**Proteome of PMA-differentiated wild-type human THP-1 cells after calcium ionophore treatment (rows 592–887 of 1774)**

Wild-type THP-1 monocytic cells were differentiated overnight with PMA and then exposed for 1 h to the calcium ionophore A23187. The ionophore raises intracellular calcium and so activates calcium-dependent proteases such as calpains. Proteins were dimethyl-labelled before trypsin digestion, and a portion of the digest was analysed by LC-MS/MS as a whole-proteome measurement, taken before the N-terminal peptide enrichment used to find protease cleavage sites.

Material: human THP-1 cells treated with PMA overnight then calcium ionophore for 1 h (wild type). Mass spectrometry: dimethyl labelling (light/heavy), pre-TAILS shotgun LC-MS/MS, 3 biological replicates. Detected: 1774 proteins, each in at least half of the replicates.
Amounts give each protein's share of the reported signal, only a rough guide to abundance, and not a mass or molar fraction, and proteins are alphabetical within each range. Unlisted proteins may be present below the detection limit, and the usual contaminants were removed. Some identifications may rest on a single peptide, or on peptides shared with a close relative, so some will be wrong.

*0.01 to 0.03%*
ABCE1 (ATP-binding cassette sub-family E member 1)
ABCF1 (ATP-binding cassette sub-family F member 1)
ABI1 (Abl interactor 1)
ACAA2 (3-ketoacyl-CoA thiolase, mitochondrial)
ACSBG1 (Long-chain-fatty-acid--CoA ligase ACSBG1)
ACTG1 (Actin, cytoplasmic 2)
ACTL6A (Actin-like protein 6A)
ADAR (Double-stranded RNA-specific adenosine deaminase)
AGPS (Alkyldihydroxyacetonephosphate synthase, peroxisomal)
AHCY (Adenosylhomocysteinase)
AIMP1 (Aminoacyl tRNA synthase complex-interacting multifunctional protein 1)
AK3 (GTP:AMP phosphotransferase AK3, mitochondrial)
AKR1A1 (Aldo-keto reductase family 1 member A1)
ALCAM (CD166 antigen)
AP1B1/AP2B1 (AP-1 complex subunit beta-1)
AP2A1 (AP-2 complex subunit alpha-1)
API5 (Apoptosis inhibitor 5)
ARF3/ARF1 (ADP-ribosylation factor 3)
ARHGAP1 (Rho GTPase-activating protein 1)
ARHGAP45 (Rho GTPase-activating protein 45)
ARHGEF1 (Rho guanine nucleotide exchange factor 1)
ARL6IP1 (ADP-ribosylation factor-like protein 6-interacting protein 1)
ARPP19 (cAMP-regulated phosphoprotein 19)
ASB17 (Ankyrin repeat and SOCS box protein 17)
ATAD3A/ATAD3B/ATAD3C (ATPase family AAA domain-containing protein 3A)
ATP1B3 (Sodium/potassium-transporting ATPase subunit beta-3)
ATP5F1C (ATP synthase F(1) complex subunit gamma, mitochondrial)
ATP6V1D (V-type proton ATPase subunit D)
ATXN2L (Ataxin-2-like protein)
BAZ2A (Bromodomain adjacent to zinc finger domain protein 2A)
BCAP31 (B-cell receptor-associated protein 31)
BCLAF1 (Bcl-2-associated transcription factor 1)
BROX (BRO1 domain-containing protein BROX)
BSG (Basigin)
BTF3L4 (Transcription factor BTF3 homolog 4)
CBR1/CBR3 (Carbonyl reductase [NADPH] 1)
CDC5L (Cell division cycle 5-like protein)
CDK6 (Cyclin-dependent kinase 6)
CKB (Creatine kinase B-type)
CLIC4 (Chloride intracellular channel protein 4)
CLINT1 (Clathrin interactor 1)
CLTB (Clathrin light chain B)
CNBP (CCHC-type zinc finger nucleic acid binding protein)
CNP (2',3'-cyclic-nucleotide 3'-phosphodiesterase)
COPB1 (Coatomer subunit beta)
COPB2 (Coatomer subunit beta')
COPE (Coatomer subunit epsilon)
CORO7 (Coronin-7)
COTL1 (Coactosin-like protein)
COX4I1 (Cytochrome c oxidase subunit 4 isoform 1, mitochondrial)
COX6B1 (Cytochrome c oxidase subunit 6B1)
COX6C (Cytochrome c oxidase subunit 6C)
CPSF6 (Cleavage and polyadenylation specificity factor subunit 6)
CS (Citrate synthase, mitochondrial)
CSE1L (Exportin-2)
CSNK2A1/CSNK2A3 (Casein kinase II subunit alpha)
CTSB (Cathepsin B)
CTSC (Dipeptidyl peptidase 1)
CYC1 (Cytochrome c1, heme protein, mitochondrial)
CYRIB (CYFIP-related Rac1 interactor B)
DAP3 (Small ribosomal subunit protein mS29)
DCPS (m7GpppX diphosphatase)
DDX19B/DDX19A (ATP-dependent RNA helicase DDX19B)
DDX3Y (ATP-dependent RNA helicase DDX3Y)
DDX46 (Probable ATP-dependent RNA helicase DDX46)
DEK (Protein DEK)
DNAJC3 (DnaJ homolog subfamily C member 3)
DNM1L (Dynamin-1-like protein)
DOCK10 (Dedicator of cytokinesis protein 10)
DOCK8 (Dedicator of cytokinesis protein 8)
DPP3 (Dipeptidyl peptidase 3)
DPP7 (Dipeptidyl peptidase 2)
DTYMK (Thymidylate kinase)
DUT (Deoxyuridine 5'-triphosphate nucleotidohydrolase, mitochondrial)
DYNLRB1/DYNLRB2 (Dynein light chain roadblock-type 1)
EBNA1BP2 (Probable rRNA-processing protein EBP2)
ECH1 (Delta(3,5)-Delta(2,4)-dienoyl-CoA isomerase, mitochondrial)
EDF1 (Endothelial differentiation-related factor 1)
EHHADH (Peroxisomal bifunctional enzyme)
EIF2B4 (Translation initiation factor eIF2B subunit delta)
EIF3L (Eukaryotic translation initiation factor 3 subunit L)
EIF5A/EIF5A2 (Eukaryotic translation initiation factor 5A-1)
EIF5B (Eukaryotic translation initiation factor 5B)
ELOC (Elongin-C)
ELOVL1 (Very long chain fatty acid elongase 1)
ENY2 (Transcription and mRNA export factor ENY2)
ERLIN1 (Erlin-1)
ETFB (Electron transfer flavoprotein subunit beta)
FAM50A (Protein FAM50A)
FARSA (Phenylalanine--tRNA ligase alpha subunit)
FARSB (Phenylalanine--tRNA ligase beta subunit)
FBXO6 (F-box only protein 6)
FDPS (Farnesyl pyrophosphate synthase)
FEN1 (Flap endonuclease 1)
FERMT3 (Fermitin family homolog 3)
FGD5 (FYVE, RhoGEF and PH domain-containing protein 5)
FH (Fumarate hydratase, mitochondrial)
FIP1L1 (Pre-mRNA 3'-end-processing factor FIP1)
FKBP2 (Peptidyl-prolyl cis-trans isomerase FKBP2)
FLII (Protein flightless-1 homolog)
FN3KRP (Ketosamine-3-kinase)
FXR1 (RNA-binding protein FXR1)
GAA (Lysosomal alpha-glucosidase)
GCN1 (Stalled ribosome sensor GCN1)
GLRX3 (Glutaredoxin-3)
GMFB (Glia maturation factor beta)
GNAI3 (Guanine nucleotide-binding protein G(i) subunit alpha-3)
GNS (N-acetylglucosamine-6-sulfatase)
GOT2 (Aspartate aminotransferase, mitochondrial)
GPLD1 (Phosphatidylinositol-glycan-specific phospholipase D)
GRB2 (Growth factor receptor-bound protein 2)
GRK2 (Beta-adrenergic receptor kinase 1)
GSPT1/GSPT2 (Eukaryotic peptide chain release factor GTP-binding subunit ERF3A)
GSS (Glutathione synthetase)
H2AC6 (Histone H2A type 1-C)
HADHB (Trifunctional enzyme subunit beta, mitochondrial)
HAT1 (Histone acetyltransferase type B catalytic subunit)
HCN3 (Potassium/sodium hyperpolarization-activated cyclic nucleotide-gated channel 3)
HEBP1 (Heme-binding protein 1)
HEBP2 (Heme-binding protein 2)
HIGD1A (HIG1 domain family member 1A, mitochondrial)
HIGD2A (HIG1 domain family member 2A, mitochondrial)
HMOX1 (Heme oxygenase 1)
HNRNPUL2 (Heterogeneous nuclear ribonucleoprotein U-like protein 2)
HP1BP3 (Heterochromatin protein 1-binding protein 3)
HTATSF1 (17S U2 SnRNP complex component HTATSF1)
IFI16 (Gamma-interferon-inducible protein 16)
INPP5D (Phosphatidylinositol 3,4,5-trisphosphate 5-phosphatase 1)
IPO7 (Importin-7)
ITGA5 (Integrin alpha-5)
KHDRBS1 (KH domain-containing, RNA-binding, signal transduction-associated protein 1)
KIF5B/KIF5C/KIF5A (Kinesin-1 heavy chain)
KPNA2 (Importin subunit alpha-1)
LAMP1 (Lysosome-associated membrane glycoprotein 1)
LARS1 (Leucine--tRNA ligase, cytoplasmic)
LMAN1 (Protein ERGIC-53)
LMAN2 (Vesicular integral-membrane protein VIP36)
LPCAT2 (Lysophosphatidylcholine acyltransferase 2)
LSM7 (U6 snRNA-associated Sm-like protein LSm7)
LUC7L2/FMC1 (Putative RNA-binding protein Luc7-like 2)
MAGI2 (Membrane-associated guanylate kinase, WW and PDZ domain-containing protein 2)
MAP4 (Microtubule-associated protein 4)
MCM5 (DNA replication licensing factor MCM5)
ME2 (NAD-dependent malic enzyme, mitochondrial)
MIF (Macrophage migration inhibitory factor)
MLEC (Malectin)
MMP14 (Matrix metalloproteinase-14)
MNDA (Myeloid cell nuclear differentiation antigen)
MPST (3-mercaptopyruvate sulfurtransferase)
MT-CO2 (Cytochrome c oxidase subunit 2)
MTERF2 (Transcription termination factor 2, mitochondrial)
MVP (Major vault protein)
MYL12A/MYL12B (Myosin regulatory light chain 12A)
MYL6 (Myosin light polypeptide 6)
MYO1E (Unconventional myosin-Ie)
MYO5A (Unconventional myosin-Va)
NAA10/NAA11 (N-alpha-acetyltransferase 10)
NACA (Nascent polypeptide-associated complex subunit alpha)
NARS
NCSTN (Nicastrin)
NDUFB6 (NADH dehydrogenase [ubiquinone] 1 beta subcomplex subunit 6)
NENF (Neudesin)
NIBAN1 (Protein Niban 1)
NIPBL (Nipped-B-like protein)
NME1 (Nucleoside diphosphate kinase A)
NOP16 (Nucleolar protein 16)
NOP56 (Nucleolar protein 56)
NUDT21 (Cleavage and polyadenylation specificity factor subunit 5)
OCIAD1 (OCIA domain-containing protein 1)
OSTF1 (Osteoclast-stimulating factor 1)
OTUB1 (Ubiquitin thioesterase OTUB1)
P4HA1 (Prolyl 4-hydroxylase subunit alpha-1)
PAFAH1B3 (Platelet-activating factor acetylhydrolase IB subunit alpha1)
PAICS (Bifunctional phosphoribosylaminoimidazole carboxylase/phosphoribosylaminoimidazole succinocarboxamide synthetase)
PCBP1 (Poly(rC)-binding protein 1)
PCDHAC1 (Protocadherin alpha-C1)
PCM1 (Pericentriolar material 1 protein)
PCYT2 (Ethanolamine-phosphate cytidylyltransferase)
PDCD5 (Programmed cell death protein 5)
PDHA1/PDHA2 (Pyruvate dehydrogenase E1 component subunit alpha, somatic form, mitochondrial)
PDLIM1 (PDZ and LIM domain protein 1)
PFDN2 (Prefoldin subunit 2)
PFDN6 (Prefoldin subunit 6)
PGLS (6-phosphogluconolactonase)
PHF5A (PHD finger-like domain-containing protein 5A)
PKN1 (Serine/threonine-protein kinase N1)
PLOD3 (Multifunctional procollagen lysine hydroxylase and glycosyltransferase LH3)
PPA1 (Inorganic pyrophosphatase)
PPP1CC (Serine/threonine-protein phosphatase PP1-gamma catalytic subunit)
PPP1R9B (Neurabin-2)
PRPF3 (U4/U6 small nuclear ribonucleoprotein Prp3)
PRPF40A (Pre-mRNA-processing factor 40 homolog A)
PRPS1/PRPS2/PRPS1L1 (Ribose-phosphate pyrophosphokinase 1)
PRRC2A (Protein PRRC2A)
PSMB2 (Proteasome subunit beta type-2)
PSMB3 (Proteasome subunit beta type-3)
PSMC5 (26S proteasome regulatory subunit 8)
PSMD7 (26S proteasome non-ATPase regulatory subunit 7)
PTBP3 (Polypyrimidine tract-binding protein 3)
PTPRC (Receptor-type tyrosine-protein phosphatase C)
PYCARD (Apoptosis-associated speck-like protein containing a CARD)
PYM1 (Partner of Y14 and mago)
QKI (KH domain-containing RNA-binding protein QKI)
RAB11A/RAB11B (Ras-related protein Rab-11A)
RABL6 (Rab-like protein 6)
RACK1 (Small ribosomal subunit protein RACK1)
RAD23A (UV excision repair protein RAD23 homolog A)
RAD50 (DNA repair protein RAD50)
RAVER1 (Ribonucleoprotein PTB-binding 1)
RBBP7 (Histone-binding protein RBBP7)
RBM25 (RNA-binding protein 25)
RBM3 (RNA-binding protein 3)
RBM39 (RNA-binding protein 39)
RDX (Radixin)
RER1 (Protein RER1)
RNASEH2A/THSD8 (Ribonuclease H2 subunit A)
RNPEP (Aminopeptidase B)
RPL36 (Large ribosomal subunit protein eL36)
RPL36AL/RPL36A (Ribosomal protein eL42-like)
RPS24 (Small ribosomal subunit protein eS24)
RPS25 (Small ribosomal subunit protein eS25)
RPS6KA1/RPS6KA2 (Ribosomal protein S6 kinase alpha-1)
RRBP1 (Ribosome-binding protein 1)
RTCA (RNA 3'-terminal phosphate cyclase)
RTRAF (RNA transcription, translation and transport factor protein)
RUFY1 (RUN and FYVE domain-containing protein 1)
SART3 (Spliceosome associated factor 3, U4/U6 recycling protein)
SCAF1 (Splicing factor, arginine/serine-rich 19)
SELENOH (Selenoprotein H)
SEPTIN11 (Septin-11)
SEPTIN7 (Septin-7)
SFXN1 (Sideroflexin-1)
SH3GLB1 (Endophilin-B1)
SH3KBP1 (SH3 domain-containing kinase-binding protein 1)
SLC2A1/SLC2A14/SLC2A3 (Solute carrier family 2, facilitated glucose transporter member 1)
SLC7A5 (Large neutral amino acids transporter small subunit 1)
SLTM (SAFB-like transcription modulator)
SMAP2 (Stromal membrane-associated protein 2)
SMARCA2 (SWI/SNF-related matrix-associated actin-dependent regulator of chromatin subfamily A member 2)
SMARCE1 (SWI/SNF-related matrix-associated actin-dependent regulator of chromatin subfamily E member 1)
SMC1A (Structural maintenance of chromosomes protein 1A)
SMC3 (Structural maintenance of chromosomes protein 3)
SMTN (Smoothelin)
SNRNP200 (U5 small nuclear ribonucleoprotein 200 kDa helicase)
SNRPB/SNRPN (Small nuclear ribonucleoprotein-associated proteins B and B')
SNRPD2 (Small nuclear ribonucleoprotein Sm D2)
SNRPD3 (Small nuclear ribonucleoprotein Sm D3)
SNW1 (SNW domain-containing protein 1)
SNX2 (Sorting nexin-2)
SPATS2L (SPATS2-like protein)
SPN (Leukosialin)
SPTAN1 (Spectrin alpha chain, non-erythrocytic 1)
SRI (Sorcin)
SRP19 (Signal recognition particle 19 kDa protein)
SRRM2 (Serine/arginine repetitive matrix protein 2)
SRSF5 (Serine/arginine-rich splicing factor 5)
SRSF9 (Serine/arginine-rich splicing factor 9)
SSRP1 (FACT complex subunit SSRP1)
STAT1 (Signal transducer and activator of transcription 1-alpha/beta)
STK10 (Serine/threonine-protein kinase 10)
STOM (Stomatin)
STT3A (Dolichyl-diphosphooligosaccharide--protein glycosyltransferase subunit STT3A)
STXBP2 (Syntaxin-binding protein 2)
SUGT1 (Protein SGT1 homolog)
SWAP70 (Switch-associated protein 70)
TARDBP (TAR DNA-binding protein 43)
TFCP2 (Alpha-globin transcription factor CP2)
TG (Thyroglobulin)
THRAP3 (Thyroid hormone receptor-associated protein 3)
TMCO1 (Calcium load-activated calcium channel)
TMED10 (Transmembrane emp24 domain-containing protein 10)
TMX1 (Thioredoxin-related transmembrane protein 1)
TOMM5 (Mitochondrial import receptor subunit TOM5 homolog)
TOP2A (DNA topoisomerase 2-alpha)
TPP1 (Tripeptidyl-peptidase 1)
TPP2 (Tripeptidyl-peptidase 2)
TRA2B (Transformer-2 protein homolog beta)
TRAF3IP3 (TRAF3-interacting JNK-activating modulator)
TRIM25 (E3 ubiquitin/ISG15 ligase TRIM25)
TRIR (Telomerase RNA component interacting RNase)
TTC19 (Tetratricopeptide repeat domain 19)
TXNL1 (Thioredoxin-like protein 1)
TXNRD1 (Thioredoxin reductase 1, cytoplasmic)
TYMP (Thymidine phosphorylase)
UBA2 (SUMO-activating enzyme subunit 2)
UBXN1 (UBX domain-containing protein 1)
UQCRC1 (Cytochrome b-c1 complex subunit 1, mitochondrial)
USP5 (Ubiquitin carboxyl-terminal hydrolase 5)
VPS35 (Vacuolar protein sorting-associated protein 35)
VRK1 (Serine/threonine-protein kinase VRK1)
WDR1 (WD repeat-containing protein 1)
XPO1 (Exportin-1)
YARS1 (Tyrosine--tRNA ligase, cytoplasmic)
YWHAH (14-3-3 protein eta)
ZC3HAV1 (Zinc finger CCCH-type antiviral protein 1)
ZNF20 (Zinc finger protein 20)